Protein abundance in wild-type mouse embryonic fibroblasts (1 to 327 of 8849)

Fibroblasts were isolated from wild-type mouse embryos at day E12.5 and grown in serum-containing medium. Whole-cell lysates were digested and deeply fractionated to give a reference proteome, used in the study to estimate how abundant LRRK2 and its Rab GTPase substrates are. LRRK2 is a kinase whose activating mutations cause familial Parkinson's disease, and it phosphorylates a subset of Rab proteins that control membrane trafficking.

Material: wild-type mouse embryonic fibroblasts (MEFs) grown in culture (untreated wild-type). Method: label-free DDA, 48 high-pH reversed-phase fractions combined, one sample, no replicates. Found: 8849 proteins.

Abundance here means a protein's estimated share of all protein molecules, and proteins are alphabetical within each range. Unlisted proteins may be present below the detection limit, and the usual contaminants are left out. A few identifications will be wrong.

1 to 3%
gene,accession,description
Actb,P60710,"Actin, cytoplasmic 1"
H2ac12/Hist1h2af/H2ac25,Q8CGP6,Histone H2A type 1-H
H2bc4/H2bc18/H2bc9/…,Q6ZWY9,Histone H2B type 1-C/E/G
H3c2,P84228,Histone H3.2
H4c1,P62806,Histone H4
Rps27a,P62983,Ubiquitin-ribosomal protein eS31 fusion protein
Tubb4b,P68372,Tubulin beta-4B chain
Vim,P20152,Vimentin

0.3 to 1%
gene,accession,protein
Acta2/Actg2,P62737,"Actin, aortic smooth muscle"
Anxa1,P10107,Annexin A1
Anxa2,P07356,Annexin A2
Anxa5,P48036,Annexin A5
Atp5f1a,Q03265,"ATP synthase F(1) complex subunit alpha, mitochondrial"
Atp5f1b,P56480,"ATP synthase F(1) complex catalytic subunit beta, mitochondrial"
Calr,P14211,Calreticulin
Cfl1,P18760,Cofilin-1
Cyb5r3,Q9DCN2,NADH-cytochrome b5 reductase 3
Eef1a1,P10126,Elongation factor 1-alpha 1
Eno1,P17182,Alpha-enolase
Fn1,P11276,Fibronectin
Gapdh,P16858,Glyceraldehyde-3-phosphate dehydrogenase
Hsp90ab1,P11499,Heat shock protein HSP 90-beta
Hspa5,P20029,Endoplasmic reticulum chaperone BiP
Hspa8,P63017,Heat shock cognate 71 kDa protein
Lgals1,P16045,Galectin-1
Lgals3,P16110,Galectin-3
Lmna,P48678,Prelamin-A/C
Myh9,Q8VDD5,Myosin-9
Myl6,Q60605,Myosin light polypeptide 6
Nme2,Q01768,Nucleoside diphosphate kinase B
P4hb,P09103,Protein disulfide-isomerase
Pdia3,P27773,Protein disulfide-isomerase A3
Pkm,P52480,Pyruvate kinase PKM
Ppia,P17742,Peptidyl-prolyl cis-trans isomerase A
Prdx1,P35700,Peroxiredoxin-1
Rpl14,Q9CR57,Large ribosomal subunit protein eL14
Rps13,P62301,Small ribosomal subunit protein uS15
Rps25,P62852,Small ribosomal subunit protein eS25
Serpinh1,P19324,Serpin H1
Slc25a5,P51881,ADP/ATP translocase 2
Tagln,P37804,Transgelin
Tuba1a,P68369,Tubulin alpha-1A chain

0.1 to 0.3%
gene,protein id,name
Actbl2,Q8BFZ3,Beta-actin-like protein 2
Actn4,P57780,Alpha-actinin-4
Aldoa,P05064,Fructose-bisphosphate aldolase A
Anxa6,P14824,Annexin A6
Arf1/Arf3,P84078,ADP-ribosylation factor 1
Atp5f1c,Q91VR2,"ATP synthase F(1) complex subunit gamma, mitochondrial"
Atp5mf,P56135,"ATP synthase F(0) complex subunit f, mitochondrial"
Atp5mg,Q9CPQ8,"ATP synthase F(0) complex subunit g, mitochondrial"
Atp5pd,Q9DCX2,"ATP synthase peripheral stalk subunit d, mitochondrial"
Atp5po,Q9DB20,"ATP synthase peripheral stalk subunit OSCP, mitochondrial"
Atp6v0c,P63082,V-type proton ATPase 16 kDa proteolipid subunit c
Calu,O35887,Calumenin
Cav1,P49817,Caveolin-1
Ckap4,Q8BMK4,Cytoskeleton-associated protein 4
Ckb,Q04447,Creatine kinase B-type
Clic1,Q9Z1Q5,Chloride intracellular channel protein 1
Cox4i1,P19783,"Cytochrome c oxidase subunit 4 isoform 1, mitochondrial"
Cs,Q9CZU6,"Citrate synthase, mitochondrial"
Cstb,Q62426,Cystatin-B
Ctsd,P18242,Cathepsin D
Cycs,P62897,"Cytochrome c, somatic"
Dstn,Q9R0P5,Destrin
Eef1g,Q9D8N0,Elongation factor 1-gamma
Eef2,P58252,Elongation factor 2
Eif4a1,P60843,Eukaryotic initiation factor 4A-I
Eif5a,P63242,Eukaryotic translation initiation factor 5A-1
Esd,Q9R0P3,S-formylglutathione hydrolase
Fkbp1a,P26883,Peptidyl-prolyl cis-trans isomerase FKBP1A
Flna,Q8BTM8,Filamin-A
Got2,P05202,"Aspartate aminotransferase, mitochondrial"
Gsn,P13020,Gelsolin
H1-3,P43277,Histone H1.3
H2az2/H2az1,Q3THW5,Histone H2A.V
H2bu2/H2bc26,Q9D2U9,H2B.U histone 2
Hmgb1,P63158,High mobility group protein B1
Hmox1,P14901,Heme oxygenase 1
Hnrnpa1,P49312,Heterogeneous nuclear ribonucleoprotein A1
Hnrnpa2b1,O88569,Heterogeneous nuclear ribonucleoproteins A2/B1
Hnrnpa3,Q8BG05,Heterogeneous nuclear ribonucleoprotein A3
Hnrnpd,Q60668,Heterogeneous nuclear ribonucleoprotein D0
Hnrnpk,P61979,Heterogeneous nuclear ribonucleoprotein K
Hnrnpu,Q8VEK3,Heterogeneous nuclear ribonucleoprotein U
Hsp90aa1,P07901,Heat shock protein HSP 90-alpha
Hsp90b1,P08113,Endoplasmin
Hspa1b,P17879,Heat shock 70 kDa protein 1B
Hspa9,P38647,"Stress-70 protein, mitochondrial"
Hspd1,P63038,"60 kDa heat shock protein, mitochondrial"
Hspe1,Q64433,"10 kDa heat shock protein, mitochondrial"
Ifitm3,Q9CQW9,Interferon-induced transmembrane protein 3
Ldha,P06151,L-lactate dehydrogenase A chain
Lman1,Q9D0F3,Protein ERGIC-53
Mdh2,P08249,"Malate dehydrogenase, mitochondrial"
Mif,P34884,Macrophage migration inhibitory factor
Msn,P26041,Moesin
Myh10,Q61879,Myosin-10
Myl12b,Q3THE2,Myosin regulatory light chain 12B
Myl9,Q9CQ19,Myosin regulatory light polypeptide 9
Naca,Q60817,Nascent polypeptide-associated complex subunit alpha
Npc2,Q9Z0J0,NPC intracellular cholesterol transporter 2
Npm1,Q61937,Nucleophosmin
Oat,P29758,"Ornithine aminotransferase, mitochondrial"
Pdia4,P08003,Protein disulfide-isomerase A4
Pdia6,Q922R8,Protein disulfide-isomerase A6
Pfn1,P62962,Profilin-1
Pgam1,Q9DBJ1,Phosphoglycerate mutase 1
Pgk1,P09411,Phosphoglycerate kinase 1
Pgrmc1,O55022,Membrane-associated progesterone receptor component 1
Phb1,P67778,Prohibitin 1
Phgdh,Q61753,D-3-phosphoglycerate dehydrogenase
Ppib,P24369,Peptidyl-prolyl cis-trans isomerase B
Ppic,P30412,Peptidyl-prolyl cis-trans isomerase C
Prdx4,O08807,Peroxiredoxin-4
Ptbp1,P17225,Polypyrimidine tract-binding protein 1
Rac1,P63001,Ras-related C3 botulinum toxin substrate 1
Rack1,P68040,Small ribosomal subunit protein RACK1
Ran,P62827,GTP-binding nuclear protein Ran
Ranbp1,P34022,Ran-specific GTPase-activating protein
Rhoa,Q9QUI0,Transforming protein RhoA
Rpl10/Rpl10l,Q6ZWV3,Large ribosomal subunit protein uL16
Rpl10a,P53026,Large ribosomal subunit protein uL1
Rpl11,Q9CXW4,Large ribosomal subunit protein uL5
Rpl12,P35979,Large ribosomal subunit protein uL11
Rpl17,Q9CPR4,Large ribosomal subunit protein uL22
Rpl18,P35980,Large ribosomal subunit protein eL18
Rpl21,O09167,Large ribosomal subunit protein eL21
Rpl23,P62830,Large ribosomal subunit protein uL14
Rpl24,Q8BP67,Large ribosomal subunit protein eL24
Rpl26,P61255,Large ribosomal subunit protein uL24
Rpl27,P61358,Large ribosomal subunit protein eL27
Rpl3,P27659,Large ribosomal subunit protein uL3
Rpl30,P62889,Large ribosomal subunit protein eL30
Rpl31,P62900,Large ribosomal subunit protein eL31
Rpl35,Q6ZWV7,Large ribosomal subunit protein uL29
Rpl36,P47964,Large ribosomal subunit protein eL36
Rpl38,Q9JJI8,Large ribosomal subunit protein eL38
Rpl4,Q9D8E6,Large ribosomal subunit protein uL4
Rpl5,P47962,Large ribosomal subunit protein uL18
Rpl6,P47911,Large ribosomal subunit protein eL6
Rpl7,P14148,Large ribosomal subunit protein uL30
Rpl7a,P12970,Large ribosomal subunit protein eL8
Rpl8,P62918,Large ribosomal subunit protein uL2
Rpl9,P51410,Large ribosomal subunit protein uL6
Rplp0,P14869,Large ribosomal subunit protein uL10
Rplp2,P99027,Large ribosomal subunit protein P2
Rpn1,Q91YQ5,Dolichyl-diphosphooligosaccharide--protein glycosyltransferase subunit 1
Rps10,P63325,Small ribosomal subunit protein eS10
Rps11,P62281,Small ribosomal subunit protein uS17
Rps12,P63323,Small ribosomal subunit protein eS12
Rps14,P62264,Small ribosomal subunit protein uS11
Rps15a,P62245,Small ribosomal subunit protein uS8
Rps16,P14131,Small ribosomal subunit protein uS9
Rps18,P62270,Small ribosomal subunit protein uS13
Rps19,Q9CZX8,Small ribosomal subunit protein eS19
Rps20,P60867,Small ribosomal subunit protein uS10
Rps21,Q9CQR2,Small ribosomal subunit protein eS21
Rps26,P62855,Small ribosomal subunit protein eS26
Rps28,P62858,Small ribosomal subunit protein eS28
Rps29,P62274,Small ribosomal subunit protein uS14
Rps3,P62908,Small ribosomal subunit protein uS3
Rps3a,P97351,Small ribosomal subunit protein eS1
Rps4x,P62702,Small ribosomal subunit protein eS4
Rps5,P97461,Small ribosomal subunit protein uS7
Rps7,P62082,Small ribosomal subunit protein eS7
Rps8,P62242,Small ribosomal subunit protein eS8
Rps9,Q6ZWN5,Small ribosomal subunit protein uS4
Rpsa,P14206,Small ribosomal subunit protein uS2
S100a4,P07091,Protein S100-A4
S100a6,P14069,Protein S100-A6
Serpine1,P22777,Plasminogen activator inhibitor 1
Slc25a4,P48962,ADP/ATP translocase 1
Sod1,P08228,Superoxide dismutase [Cu-Zn]
Ssr4,Q62186,Translocon-associated protein subunit delta
Tagln2,Q9WVA4,Transgelin-2
Thbs1,P35441,Thrombospondin-1
Thy1,P01831,Thy-1 membrane glycoprotein
Tmed10,Q9D1D4,Transmembrane emp24 domain-containing protein 10
Tpi1,P17751,Triosephosphate isomerase
Tpm1,P58771,Tropomyosin alpha-1 chain
Tpm3,P21107,Tropomyosin alpha-3 chain
Tpm4,Q6IRU2,Tropomyosin alpha-4 chain
Tpt1,P63028,Translationally-controlled tumor protein
Tubb5,P99024,Tubulin beta-5 chain
Txn,P10639,Thioredoxin
Txndc5,Q91W90,Thioredoxin domain-containing protein 5
Vat1,Q62465,Synaptic vesicle membrane protein VAT-1 homolog
Vcp,Q01853,Transitional endoplasmic reticulum ATPase
Vdac1,Q60932,Non-selective voltage-gated ion channel VDAC1
Vdac2,Q60930,Non-selective voltage-gated ion channel VDAC2
Ywhae,P62259,14-3-3 protein epsilon
Ywhaz,P63101,14-3-3 protein zeta/delta

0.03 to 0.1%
gene,protein id,description
Actn1,Q7TPR4,Alpha-actinin-1
Actr2,P61161,Actin-related protein 2
Anxa3,O35639,Annexin A3
Arhgdia,Q99PT1,Rho GDP-dissociation inhibitor 1
Arl8b,Q9CQW2,ADP-ribosylation factor-like protein 8B
Arpc2,Q9CVB6,Actin-related protein 2/3 complex subunit 2
Arpc4,P59999,Actin-related protein 2/3 complex subunit 4
Ass1,P16460,Argininosuccinate synthase
Atp1a1,Q8VDN2,Sodium/potassium-transporting ATPase subunit alpha-1
Atp5me,Q06185,"ATP synthase F(0) complex subunit e, mitochondrial"
Bcap31,Q61335,B-cell receptor-associated protein 31
Canx,P35564,Calnexin
Cap1,P40124,Adenylyl cyclase-associated protein 1
Capza2,P47754,F-actin-capping protein subunit alpha-2
Cavin1,O54724,Caveolae-associated protein 1
Cct2,P80314,T-complex protein 1 subunit beta
Cct3,P80318,T-complex protein 1 subunit gamma
Cct5,P80316,T-complex protein 1 subunit epsilon
Cct6a,P80317,T-complex protein 1 subunit zeta
Cct7,P80313,T-complex protein 1 subunit eta
Cct8,P42932,T-complex protein 1 subunit theta
Cd44,P15379,CD44 antigen
Cd9,P40240,CD9 antigen
Cdc42,P60766,Cell division control protein 42 homolog
Cltc,Q68FD5,Clathrin heavy chain 1
Cnn2,Q08093,Calponin-2
Cnn3,Q9DAW9,Calponin-3
Col1a1,P11087,Collagen alpha-1(I) chain
Cox6a1,P43024,"Cytochrome c oxidase subunit 6A1, mitochondrial"
Cox6c,Q9CPQ1,Cytochrome c oxidase subunit 6C
Csrp1,P97315,Cysteine and glycine-rich protein 1
Ctsa,P16675,Lysosomal protective protein
Ctsb,P10605,Cathepsin B
Cyb5a,P56395,Cytochrome b5
Ddost,O54734,Dolichyl-diphosphooligosaccharide--protein glycosyltransferase 48 kDa subunit
Ddx39a,Q8VDW0,ATP-dependent RNA helicase DDX39A
Ddx5,Q61656,Probable ATP-dependent RNA helicase DDX5
Dynll1,P63168,"Dynein light chain 1, cytoplasmic"
Eef1b,O70251,Elongation factor 1-beta
Ephx1,Q9D379,Epoxide hydrolase 1
Erp29,P57759,Endoplasmic reticulum resident protein 29
Etfa,Q99LC5,"Electron transfer flavoprotein subunit alpha, mitochondrial"
Etfb,Q9DCW4,Electron transfer flavoprotein subunit beta
Fabp4,P04117,"Fatty acid-binding protein, adipocyte"
Fbln2,P37889,Fibulin-2
Fscn1,Q61553,Fascin
Ftl1,P29391,Ferritin light chain 1
Fus,P56959,RNA-binding protein FUS
Ganab,Q8BHN3,Neutral alpha-glucosidase AB
Gdi2,Q61598,Rab GDP dissociation inhibitor beta
Glo1,Q9CPU0,Lactoylglutathione lyase
Glud1,P26443,"Glutamate dehydrogenase 1, mitochondrial"
Gnai2,P08752,Guanine nucleotide-binding protein G(i) subunit alpha-2
Gng12,Q9DAS9,Guanine nucleotide-binding protein G(I)/G(S)/G(O) subunit gamma-12
Gpi,P06745,Glucose-6-phosphate isomerase
Gstp1/Gstp2,P19157,Glutathione S-transferase P 1
Hnrnpab,Q99020,Heterogeneous nuclear ribonucleoprotein A/B
Hnrnpc,Q9Z204,Heterogeneous nuclear ribonucleoproteins C1/C2
Hnrnpl,Q8R081,Heterogeneous nuclear ribonucleoprotein L
Idh2,P54071,"Isocitrate dehydrogenase [NADP], mitochondrial"
Itgb1,P09055,Integrin beta-1
Lamp2,P17047,Lysosome-associated membrane glycoprotein 2
Ldhb,P16125,L-lactate dehydrogenase B chain
Lrrc59,Q922Q8,Leucine-rich repeat-containing protein 59
Lxn,P70202,Latexin
Mdh1,P14152,"Malate dehydrogenase, cytoplasmic"
Mgp,P19788,Matrix Gla protein
Mtco2,P00405,Cytochrome c oxidase subunit 2
Nme1,P15532,Nucleoside diphosphate kinase A
Pa2g4,P50580,Proliferation-associated protein 2G4
Pabpc1,P29341,Polyadenylate-binding protein 1
Pafah1b2,Q61206,Platelet-activating factor acetylhydrolase IB subunit alpha2
Pcbp1,P60335,Poly(rC)-binding protein 1
Pcna,P17918,Proliferating cell nuclear antigen
Pebp1,P70296,Phosphatidylethanolamine-binding protein 1
Pgd,Q9DCD0,"6-phosphogluconate dehydrogenase, decarboxylating"
Phb2,O35129,Prohibitin-2
Prdx2,Q61171,Peroxiredoxin-2
Prdx5,P99029,"Peroxiredoxin-5, mitochondrial"
Prkcsh,O08795,Glucosidase 2 subunit beta
Psma5,Q9Z2U1,Proteasome subunit alpha type-5
Psma7,Q9Z2U0,Proteasome subunit alpha type-7
Psmb3,Q9R1P1,Proteasome subunit beta type-3
Ptges3,Q9R0Q7,Prostaglandin E synthase 3
Rab11b,P46638,Ras-related protein Rab-11B
Rab2a,P53994,Ras-related protein Rab-2A
Rab6a,P35279,Ras-related protein Rab-6A
Rab7a,P51150,Ras-related protein Rab-7a
Rap1b,Q99JI6,Ras-related protein Rap-1b
Rcn1,Q05186,Reticulocalbin-1
Rcn3,Q8BH97,Reticulocalbin-3
Rpl13,P47963,Large ribosomal subunit protein eL13
Rpl13a,P19253,Large ribosomal subunit protein uL13
Rpl15,Q9CZM2,Large ribosomal subunit protein eL15
Rpl18a,P62717,Large ribosomal subunit protein eL20
Rpl19,P84099,Large ribosomal subunit protein eL19
Rpl22,P67984,Large ribosomal subunit protein eL22
Rpl23a,P62751,Large ribosomal subunit protein uL23
Rpl27a,P14115,Large ribosomal subunit protein uL15
Rpl28,P41105,Large ribosomal subunit protein eL28
Rpl35a,O55142,Large ribosomal subunit protein eL33
Rpl39,P62892,Large ribosomal subunit protein eL39
Rpn2,Q9DBG6,Dolichyl-diphosphooligosaccharide--protein glycosyltransferase subunit 2
Rps15,P62843,Small ribosomal subunit protein uS19
Rps17,P63276,Small ribosomal subunit protein eS17
Rps2,P25444,Small ribosomal subunit protein uS5
Rps23,P62267,Small ribosomal subunit protein uS12
Rps24,P62849,Small ribosomal subunit protein eS24
Rps27,Q6ZWU9,Small ribosomal subunit protein eS27
Rps27l,Q6ZWY3,Small ribosomal subunit protein eS27-like
Rps6,P62754,Small ribosomal subunit protein eS6
S100a10,P08207,Protein S100-A10
S100a11,P50543,Protein S100-A11
Sec22b,O08547,Vesicle-trafficking protein SEC22b
Septin11,Q8C1B7,Septin-11
Septin2,P42208,Septin-2
Set,Q9EQU5,Protein SET
Slc25a3,Q8VEM8,Solute carrier family 25 member 3
Snrpd3,P62320,Small nuclear ribonucleoprotein Sm D3
Snrpf,P62307,Small nuclear ribonucleoprotein F
Sparc,P07214,SPARC
Srsf3,P84104,Serine/arginine-rich splicing factor 3
Ssr1,Q9CY50,Translocon-associated protein subunit alpha
Tardbp,Q921F2,TAR DNA-binding protein 43
Tcp1,P11983,T-complex protein 1 subunit alpha
Tkt,P40142,Transketolase
Tubb6,Q922F4,Tubulin beta-6 chain
Ube2d3,P61079,Ubiquitin-conjugating enzyme E2 D3
Ube2i,P63280,SUMO-conjugating enzyme UBC9
Uchl1,Q9R0P9,Ubiquitin carboxyl-terminal hydrolase isozyme L1
Vcl,Q64727,Vinculin
Vdac3,Q60931,Non-selective voltage-gated ion channel VDAC3
Wdr1,O88342,WD repeat-containing protein 1
Ybx1,P62960,Y-box-binding protein 1
Ywhag,P61982,14-3-3 protein gamma

Histones, cytoplasmic actin, vimentin and tubulin lead the list, as expected for proliferating cultured cells. Fibroblast and matrix-related proteins rank high, including the collagen chaperone Serpin H1 (HSP47), fibronectin and galectin-1. Smooth-muscle actin and transgelin are also prominent, which is common for embryonic fibroblasts in culture and reflects a contractile, myofibroblast-like state rather than muscle contamination. Values are each protein's share of the total molar protein signal, not absolute amounts.